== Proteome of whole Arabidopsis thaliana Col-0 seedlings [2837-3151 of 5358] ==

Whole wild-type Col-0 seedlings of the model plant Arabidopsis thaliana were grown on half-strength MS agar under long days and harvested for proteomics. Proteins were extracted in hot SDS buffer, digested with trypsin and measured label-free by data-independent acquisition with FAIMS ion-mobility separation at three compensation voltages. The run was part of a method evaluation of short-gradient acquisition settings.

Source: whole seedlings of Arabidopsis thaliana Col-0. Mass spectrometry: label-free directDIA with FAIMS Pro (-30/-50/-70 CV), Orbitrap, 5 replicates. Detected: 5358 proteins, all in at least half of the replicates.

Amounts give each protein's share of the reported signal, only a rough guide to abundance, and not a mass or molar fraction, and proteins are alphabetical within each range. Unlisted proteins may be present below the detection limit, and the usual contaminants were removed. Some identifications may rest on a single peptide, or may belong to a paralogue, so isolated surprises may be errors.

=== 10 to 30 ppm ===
Gene or accession	Protein id	Protein
4CLL5	Q84P21	Peroxisomal OPC-8:0-CoA ligase 1
ABCB1	Q9ZR72	ABC transporter B family member 1
ABCF1	Q9FJH6	ABC transporter F family member 1
ACA2	O81108	Calcium-transporting ATPase 2, plasma membrane-type
ACCT1	Q9FIK7	Acetyl-CoA acetyltransferase 1
ACH2	F4HU51	Acyl-CoA hydrolase 2
ACX2	O65201	Acyl-coenzyme A oxidase 2, peroxisomal
ADH1	P06525	Alcohol dehydrogenase class-P
AGD6	Q9M354	Probable ADP-ribosylation factor GTPase-activating protein AGD6
AGD7	O80925	ADP-ribosylation factor GTPase-activating protein AGD7
AGD9	Q9FIQ0	Probable ADP-ribosylation factor GTPase-activating protein AGD9
AKR2A	Q9SAR5	Ankyrin repeat domain-containing protein 2A
AL2	Q9SRM4	PHD finger protein ALFIN-LIKE 2
ALA1	P98204	Phospholipid-transporting ATPase 1
ALPHAC-AD	Q8LPK4	AP-2 complex subunit alpha-2
AMC1	Q7XJE6	Metacaspase-1
APG3	Q8RX79	Peptide chain release factor APG3, chloroplastic
ARAC4/ARAC5	Q38919	Rac-like GTP-binding protein ARAC4
AT1G02020	AT1G02020	nitroreductase family protein
At1g04190	AT1G04190	Tetratricopeptide repeat (TPR)-like superfamily protein
At1g05350	O23034	Ubiquitin-like modifier-activating enzyme 5
AT1G07170.1	AT1G07170.1	PHF5-like protein
At1g08160	Q8VZ13	Uncharacterized protein At1g08160
At1g15270	AT1G15270	Translation machinery associated TMA7
AT1G15860	AT1G15860	defective in cullin neddylation protein (DUF298)
AT1G23180	AT1G23180	ARM repeat superfamily protein
At1g25375	AT1G25375	Metallo-hydrolase/oxidoreductase superfamily protein
At1g26740	AT1G26740	Ribosomal L32p protein family
At1g27030	AT1G27030	2-oxoadipate dioxygenase/decarboxylase
At1g28150	Q9FZ89	UPF0426 protein At1g28150, chloroplastic
At1g33811	Q8L5Z1	GDSL esterase/lipase At1g33811
At1g35610	AT1G35610	Cysteine/Histidine-rich C1 domain family protein
AT1G48620.1	AT1G48620.1	high mobility group A5
At1g50920	Q9C6I8	Nucleolar GTP-binding protein 1
AT1G51160	AT1G51160	SNARE-like superfamily protein
AT1G52730	AT1G52730	Transducin/WD40 repeat-like superfamily protein
AT1G54090.1	AT1G54090.1	exocyst subunit exo70 family protein D2
At1g60990	Q681Y3	Putative transferase At1g60990, chloroplastic
AT1G69510	AT1G69510	cAMP-regulated phosphoprotein 19-related protein
AT1G72880	AT1G72880	Survival protein SurE-like phosphatase/nucleotidase
At1g74320	Q8L518	Probable choline kinase 2
At1g79720	AT1G79720	Eukaryotic aspartyl protease family protein
At2g02160	Q9ZUM0	Zinc finger CCCH domain-containing protein 17
At2g03510	AT2G03510	SPFH/Band 7/PHB domain-containing membrane-associated protein family
At2g05310	AT2G05310	transmembrane protein
AT2G07360	AT2G07360	SH3 domain-containing protein
AT2G20950	AT2G20950	phospholipase-like protein (PEARLI 4) family protein
AT2G21270	AT2G21270	ubiquitin fusion degradation 1
At2g21960	AT2G21960	transmembrane protein
At2g25280	AT2G25280	AmmeMemoRadiSam system protein B
At2g36580	AT2G36580	Pyruvate kinase family protein
At2g38610	Q9ZVI3	KH domain-containing protein At2g38610
At2g41040	Q0WPT7	Uncharacterized methyltransferase At2g41040, chloroplastic
At2g44760	AT2G44760	dihydroorotate dehydrogenase (DUF3598)
At2g45060	AT2G45060	alanine-tRNA ligase
At2g46540	AT2G46540	fiber
At3g01520	Q8LGG8	Universal stress protein A-like protein
At3g02220	AT3G02220	small acidic-like protein
At3g04500	AT3G04500	RNA-binding (RRM/RBD/RNP motifs) family protein
At3g05070	AT3G05070	Cwf18 pre-mRNA splicing factor
At3g07570	Q0WRW8	Cytochrome b561 and DOMON domain-containing protein At3g07570
AT3G10020	AT3G10020	plant/protein
AT3G12080	AT3G12080	GTP-binding family protein
At3g12760	AT3G12760	defective in cullin neddylation protein
AT3G13800	AT3G13800	Metallo-hydrolase/oxidoreductase superfamily protein
AT3G15180	AT3G15180	ARM repeat superfamily protein
At3g16850	AT3G16850	Pectin lyase-like superfamily protein
At3g19340	AT3G19340	aminopeptidase (DUF3754)
At3g26380	AT3G26380	Melibiase family protein
AT3G27160.1	AT3G27160.1	Ribosomal protein S21 family protein
At3g49140	Q0WMN5	Uncharacterized protein At3g49140
AT3G49990.1	AT3G49990.1	Low temperature viability protein
AT3G50590.1	AT3G50590.1	Transducin/WD40 repeat-like superfamily protein
At3g56290	AT3G56290	potassium transporter
AT3G57220.1	AT3G57220.1	Glycosyl transferase family 4 protein
AT3G59500	AT3G59500	Integral membrane HRF1 family protein
At3g59840	AT3G59840	allyl alcohol dehydrogenase-like protein
At3g63260	AT3G63260	Protein kinase superfamily protein
At4g01130	Q9M153	GDSL esterase/lipase At4g01130
AT4G05400	AT4G05400	copper ion binding protein
AT4G08320	AT4G08320	Tetratricopeptide repeat (TPR)-like superfamily protein
AT4G10060.1	AT4G10060.1	Beta-glucosidase%2C GBA2 type family protein
At4g12830	AT4G12830	alpha/beta-Hydrolases superfamily protein
AT4G13550	AT4G13550	putative triglyceride lipase
At4g18970	Q93YW8	GDSL esterase/lipase At4g18970
At4g20390	Q9SUP0	CASP-like protein 1B2
AT4G20760.1	AT4G20760.1	NAD(P)-binding Rossmann-fold superfamily protein
AT4G21445.1	AT4G21445.1	receptor-interacting protein
AT4G21660	AT4G21660	proline-rich spliceosome-associated (PSP) family protein
AT4G22830	AT4G22830	YCF49-like protein
At4g27020	AT4G27020	inositol-1%2C4%2C5-trisphosphate 5-phosphatase
AT4G27680	AT4G27680	P-loop containing nucleoside triphosphate hydrolases superfamily protein
At4g28740	AT4G28740	LOW PSII ACCUMULATION-like protein
At4g37920	Q84WN0	Uncharacterized protein At4g37920
At4g38370	AT4G38370	Phosphoglycerate mutase family protein
At4g39280	Q9T034	Phenylalanine--tRNA ligase alpha subunit, cytoplasmic
AT4G39960.1	AT4G39960.1	Molecular chaperone Hsp40/DnaJ family protein
AT5G05520.1	AT5G05520.1	Outer membrane OMP85 family protein
AT5G06110	AT5G06110	DnaJ and myb-like DNA-binding domain-containing protein
At5g08100	P50287	Isoaspartyl peptidase/L-asparaginase 1
AT5G08580.1	AT5G08580.1	Calcium-binding EF hand family protein
At5g11900	AT5G11900	Translation initiation factor SUI1 family protein
At5g12190	Q9FMP4	Splicing factor 3B subunit 6-like protein
At5g13560	AT5G13560	structural maintenance of chromosomes protein
AT5G15270	AT5G15270	RNA-binding KH domain-containing protein
AT5G16120	AT5G16120	alpha/beta-Hydrolases superfamily protein
At5g19150	Q94AF2	ATP-dependent (S)-NAD(P)H-hydrate dehydratase
At5g22620	Q9FNJ9	Probable 2-carboxy-D-arabinitol-1-phosphatase
At5g23400	AT5G23400	Leucine-rich repeat (LRR) family protein
AT5G42220	AT5G42220	Ubiquitin-like superfamily protein
At5g43830	AT5G43830	aluminum induced protein with YGL and LRDR motifs
At5g46420	AT5G46420	16S rRNA processing protein RimM family
AT5G47860.1	AT5G47860.1	Gut esterase (DUF1350)
At5g47890	Q9FIJ2	NADH dehydrogenase [ubiquinone] 1 alpha subcomplex subunit 2
At5g50100	Q8W485	Uncharacterized protein At5g50100, chloroplastic
At5g51830	Q9FLH8	Probable fructokinase-7
AT5G57700	AT5G57700	BNR/Asp-box repeat family protein
At5g58090	Q93Z08	Glucan endo-1,3-beta-glucosidase 6
AT5G59960	AT5G59960	K-stimulated pyrophosphate-energized sodium pump protein
At5g62140	AT5G62140	ATP-dependent Clp protease ATP-binding subunit
AT5G63620.1	AT5G63620.1	GroES-like zinc-binding alcohol dehydrogenase family protein
At5g65750	AT5G65750	2-oxoglutarate dehydrogenase%2C E1 component
AT5G66550	AT5G66550	Maf-like protein
ATAB2	Q9SFB3	Protein TAB2 homolog, chloroplastic
ATJ2	P42825	Chaperone protein dnaJ 2
ATP1	Q9LU63	Probable pterin-4-alpha-carbinolamine dehydratase, chloroplastic
BCB	Q07488	Blue copper protein
BCE2	Q9M7Z1	Lipoamide acyltransferase component of branched-chain alpha-keto acid dehydrogenase complex, mitochondrial
BGLU26	O64883	Beta-glucosidase 26, peroxisomal
BIR2	Q9LSI9	Inactive LRR receptor-like serine/threonine-protein kinase BIR2
BOB1	Q9LV09	Protein BOBBER 1
BSK1	Q944A7	Serine/threonine-protein kinase BSK1
BSL2	Q9SJF0	Serine/threonine-protein phosphatase BSL2
CALS9	Q9SFU6	Callose synthase 9
CAS1	P38605	Cycloartenol synthase
CAT1	Q96528	Catalase-1
CCaP1	Q9SXE9	Cytosolic calcium-binding protein 1
CER3	Q8H1Z0	Very-long-chain aldehyde decarbonylase CER3
CIB22	Q945M1	NADH dehydrogenase [ubiquinone] 1 beta subcomplex subunit 9
CITRX	Q9M7X9	Thioredoxin-like protein CITRX, chloroplastic
CLC-A	P92941	Chloride channel protein CLC-a
CML14	Q8VZ50	Probable calcium-binding protein CML14
CNGC3	Q9SKD7	Probable cyclic nucleotide-gated ion channel 3
COG5	Q9C9V9	Conserved oligomeric Golgi complex subunit 5
CpNIFS3	Q3E6S9	Probable L-cysteine desulfhydrase, chloroplastic
CPSF73-I	Q9C952	Cleavage and polyadenylation specificity factor subunit 3-I
CRR6	O82258	Protein CHLORORESPIRATORY REDUCTION 6, chloroplastic
CYP71B7	Q96514	Cytochrome P450 71B7
CYS1	Q945Q1	Cysteine proteinase inhibitor 1
D2HGDH	O23240	D-2-hydroxyglutarate dehydrogenase, mitochondrial
DCR	Q9FF86	BAHD acyltransferase DCR
DEGP5	Q9SEL7	Protease Do-like 5, chloroplastic
DELTA-OAT	Q9FNK4	Ornithine aminotransferase, mitochondrial
DRP3A	Q8S944	Dynamin-related protein 3A
DRT102	Q05212	DNA damage-repair/toleration protein DRT102
DSK2A	Q9SII9	Ubiquitin domain-containing protein DSK2a
ECR1	O65041	NEDD8-activating enzyme E1 catalytic subunit
EIF6-2	Q9M060	Eukaryotic translation initiation factor 6-2
EPSIN2	Q67YI9	Clathrin interactor EPSIN 2
ERD3	Q94II3	Probable methyltransferase PMT21
ETFA	Q9C6I6	Electron transfer flavoprotein subunit alpha, mitochondrial
EXA1	Q9FMM3	Protein ESSENTIAL FOR POTEXVIRUS ACCUMULATION 1
EXPA1	Q9C554	Expansin-A1
EXPA11	Q9LNU3	Expansin-A11
F3H	Q9S818	Naringenin,2-oxoglutarate 3-dioxygenase
FATA	Q42561	Oleoyl-acyl carrier protein thioesterase 1, chloroplastic
FD3	Q9ZQG8	Ferredoxin-3, chloroplastic
FIM5	Q9FKI0	Fimbrin-5
FIS1A	Q9M1J1	Mitochondrial fission 1 protein A
FPGS1	F4K2A1	Folylpolyglutamate synthase
FSD3	Q9FMX0	Superoxide dismutase [Fe] 3, chloroplastic
FTSH4	O80983	ATP-dependent zinc metalloprotease FTSH 4, mitochondrial
FTSHI1	O22993	Probable inactive ATP-dependent zinc metalloprotease FTSHI 1, chloroplastic
GAE6	Q9LIS3	UDP-glucuronate 4-epimerase 6
GC6	B0F9L4	Golgin candidate 6
GEBPL	Q9SB42	GLABROUS1 enhancer-binding protein-like
GLUTRBP	Q9LU39	Glutamyl-tRNA reductase-binding protein, chloroplastic
GNAT8	Q9ZV06	GCN5-related N-acetyltransferase 8
GPDHC1/At3g07690	O22216	Glycerol-3-phosphate dehydrogenase [NAD(+)] GPDHC1, cytosolic
GRXS12	Q8LBS4	Monothiol glutaredoxin-S12, chloroplastic
GSTU18	Q9FUS9	Glutathione S-transferase U18
GSTU24	Q9SHH6	Glutathione S-transferase U24
GSTU8	Q9SR36	Glutathione S-transferase U8
HAC1	Q8RUD6	Protein HIGH ARSENIC CONTENT 1, mitochondrial
HAG2	Q9FJT8	Histone acetyltransferase type B catalytic subunit
HEL	P43082	Hevein-like preproprotein
HEMA1	P42804	Glutamyl-tRNA reductase 1, chloroplastic
HISN7	Q6NPM8	Bifunctional phosphatase IMPL2, chloroplastic
HIT4	A2RVJ8	Protein HEAT INTOLERANT 4
HOL3	Q6AWU6	Probable thiol methyltransferase 2
HPD	P93836	4-hydroxyphenylpyruvate dioxygenase
HSP70-16	Q9SAB1	Heat shock 70 kDa protein 16
IPK2b	Q9FLT2	Inositol polyphosphate multikinase beta
IQD29	A0A1P8B0B7	Protein IQ-DOMAIN 29
ISE2	B9DFG3	DExH-box ATP-dependent RNA helicase DExH15 chloroplastic
JAL9/JAL10	F4IB95	Jacalin-related lectin 9
KTI4	Q8RXD5	Kunitz trypsin inhibitor 4
LACS3	Q9C7W4	Long chain acyl-CoA synthetase 3
LIF2	Q9ASP6	Heterogeneous nuclear ribonucleoprotein Q
LIP2	Q9SXP7	Octanoyltransferase LIP2, mitochondrial
LPP2/LPP3	Q9XI60	Lipid phosphate phosphatase 2
LSMT-L	Q9XI84	[Fructose-bisphosphate aldolase]-lysine N-methyltransferase, chloroplastic
LTD	Q8VY88	Protein LHCP TRANSLOCATION DEFECT
MCCA	Q42523	Methylcrotonoyl-CoA carboxylase subunit alpha, mitochondrial
MIC60	Q9ASV5	MICOS complex subunit MIC60, mitochondrial
MOCS3	Q9ZNW0	Adenylyltransferase and sulfurtransferase MOCS3
MSI1	O22467	Histone-binding protein MSI1
MSI4	O22607	WD-40 repeat-containing protein MSI4
MSRA3	Q9LY14	Peptide methionine sulfoxide reductase A3
MTK	Q9C6D2	Methylthioribose kinase
NAPRT2	Q84WV8	Nicotinate phosphoribosyltransferase 2
NBR1	Q9SB64	Protein NBR1 homolog
NDB1	Q1JPL4	External alternative NAD(P)H-ubiquinone oxidoreductase B1, mitochondrial
ndhC	P56751	NAD(P)H-quinone oxidoreductase subunit 3, chloroplastic
NEET	Q9FLI7	CDGSH iron-sulfur domain-containing protein NEET
NOP2A	Q9FG73	25S rRNA (cytosine-C(5))-methyltransferase NOP2A
NPF8.3	P46032	Protein NRT1/ PTR FAMILY 8.3
NRP1	Q9ZQ80	Nodulin-related protein 1
NRPB3	Q39211	DNA-directed RNA polymerases II, IV and V subunit 3
NUA	A4GSN8	Nuclear-pore anchor
NUDT19	Q94A82	Nudix hydrolase 19, chloroplastic
NUDT7	Q9SU14	Nudix hydrolase 7
OPR3	Q9FUP0	12-oxophytodienoate reductase 3
ORRM6	Q9FX45	Organelle RRM domain-containing protein 6, chloroplastic
P4H4	Q8LAN3	Probable prolyl 4-hydroxylase 4
P4H5/P4H8	Q24JN5	Prolyl 4-hydroxylase 5
PAE3	O80731	Pectin acetylesterase 3
PATROL1	Q8RX56	Protein unc-13 homolog
PDAT1	Q9FNA9	Phospholipid:diacylglycerol acyltransferase 1
PDIL5-4	Q9T042	Protein disulfide-isomerase 5-4
PDX12	Q9ZNR6	Pyridoxal 5'-phosphate synthase-like subunit PDX1.2
PEP7	P0C1T5	Elicitor peptide 7
PER47	Q9SZB9	Peroxidase 47
PFK5	Q8VYN6	ATP-dependent 6-phosphofructokinase 5, chloroplastic
PGM48	Q9LSC4	Plastoglobule-localized metallopeptidase 48, chloroplastic
PHT1-1/PHT1-2	Q8VYM2	Inorganic phosphate transporter 1-1
PKP3	Q93Z53	Plastidial pyruvate kinase 3, chloroplastic
PMAT1	Q940Z5	Phenolic glucoside malonyltransferase 1
PME25	Q94CB1	Probable pectinesterase/pectinesterase inhibitor 25
PME44	Q9SMY7	Probable pectinesterase/pectinesterase inhibitor 44
PPA2	P21216	Soluble inorganic pyrophosphatase 2
PPX1/PPX2	P48529	Serine/threonine-protein phosphatase PP-X isozyme 1
PRMT14	A3KPF2	Probable histone-arginine methyltransferase 1.4
PSL4	Q9FM96	Glucosidase 2 subunit beta
PTAC14	Q84JF5	Protein PLASTID TRANSCRIPTIONALLY ACTIVE 14
PTAC5	A1A6M1	Protein disulfide isomerase pTAC5, chloroplastic
PTI12	O49339	PTI1-like tyrosine-protein kinase 2
PU1	Q8GTR4	Pullulanase 1, chloroplastic
PUMY	Q84K35	Pseudouridine-5'-phosphate glycosidase
PUX5	Q7Y175	Plant UBX domain-containing protein 5
QPT	Q9ZU32	Nicotinate-nucleotide pyrophosphorylase [carboxylating], chloroplastic
RABA2A	O04486	Ras-related protein RABA2a
RABF1	Q9CB01	Ras-related protein RABF1
RABG3F	Q9LS94	Ras-related protein RABG3f
RACK1B	Q9C4Z6	Small ribosomal subunit protein RACK1y
RBP47C'	Q9SX80	Polyadenylate-binding protein RBP47C'
RFC2	Q9CAM7	Replication factor C subunit 2
RIN4	Q8GYN5	RPM1-interacting protein 4
RNC1	Q9SZV0	Ribonuclease III domain-containing protein RNC1, chloroplastic
RPL18B	P42791	Large ribosomal subunit protein eL18y
RPL26B	Q9FJX2	Large ribosomal subunit protein uL24y
RPL8C	Q42064	Large ribosomal subunit protein uL2x
RPN9A	Q8RWF0	26S proteasome non-ATPase regulatory subunit 13 homolog A
RPS7	P92557	Small ribosomal subunit protein uS7m
RZ1A	Q9LIN3	Glycine-rich RNA-binding protein RZ1A
SAE2	Q9SJT1	SUMO-activating enzyme subunit 2
SBT1.3	Q9FLI4	Subtilisin-like protease SBT1.3
SCD2	Q8RWD5	Coiled-coil domain-containing protein SCD2
SEC8	Q93YU5	Exocyst complex component SEC8
SG1	Q9LS48	protein SLOW GREEN 1, chloroplastic
SGT1A	Q9SUR9	Protein SGT1 homolog A
SKL2	O82290	Probable inactive shikimate kinase like 2, chloroplastic
SKP1A	Q39255	SKP1-like protein 1A
SNX1	Q9FG38	Sorting nexin 1
SOT11	Q8RV79	Cytosolic sulfotransferase 11
SRP19	Q943Z6	Signal recognition particle 19 kDa protein
SS3	F4IAG2	Starch synthase 3, chloroplastic/amyloplastic
SSL12	P94111	Protein STRICTOSIDINE SYNTHASE-LIKE 12
SSU3	Q9LYT7	3-isopropylmalate dehydratase small subunit 3
STA1	Q9ZT71	Protein STABILIZED1
SUVR5	O64827	Histone-lysine N-methyltransferase SUVR5
SWEET11	Q9SMM5	Bidirectional sugar transporter SWEET11
SYP22	P93654	Syntaxin-22
SYP51	Q9SA23	Syntaxin-51
TATC	Q9SJV5	Sec-independent protein translocase protein TATC, chloroplastic
TBL37	O22960	Protein trichome birefringence-like 37
TFCB	Q67Z52	Tubulin-folding cofactor B
TIF3D1	P56820	Eukaryotic translation initiation factor 3 subunit D
TIF3K1	Q9SZA3	Eukaryotic translation initiation factor 3 subunit K
TIM44-2	Q5XF06	Mitochondrial import inner membrane translocase subunit TIM44-2
TIM8	Q9XGY4	Mitochondrial import inner membrane translocase subunit TIM8
TOL3	Q9LPL6	TOM1-like protein 3
TOM9-2	Q9FNC9	Mitochondrial import receptor subunit TOM9-2
TOPP2	P48482	Serine/threonine-protein phosphatase PP1 isozyme 2
UBP14	Q8L6Y1	Ubiquitin carboxyl-terminal hydrolase 14
UCRY	Q94K78	Cytochrome b-c1 complex subunit 10, mitochondrial
UEV1D	Q9SVD7	Ubiquitin-conjugating enzyme E2 variant 1D
UGD3	Q9LF33	UDP-glucose 6-dehydrogenase 3
UGGT	Q0WL80	UDP-glucose:glycoprotein glucosyltransferase
UGT76C5	Q9FI97	UDP-glycosyltransferase 76C5
UGT87A1	O64732	UDP-glycosyltransferase 87A1
UKL4	O65583	Uridine kinase-like protein 4
UPP	Q9M336	Uracil phosphoribosyltransferase, chloroplastic
UROS	O48721	Uroporphyrinogen-III synthase, chloroplastic
UXS2	Q9LZI2	UDP-glucuronic acid decarboxylase 2
VAMP711	O49377	Vesicle-associated membrane protein 711
VCL1	Q93VQ0	Protein VACUOLELESS1
VIK	Q9XI87	Serine/threonine-protein kinase VIK
VPS18	F4IDS7	Vacuolar sorting protein 18
VPS41	P93043	Vacuolar protein sorting-associated protein 41 homolog
VSR1	P93026	Vacuolar-sorting receptor 1
VSR3	O80977	Vacuolar-sorting receptor 3
VTI11	Q9SEL6	Vesicle transport v-SNARE 11
WAT1	Q94AP3	Protein WALLS ARE THIN 1
XK1	Q8L794	D-ribulose kinase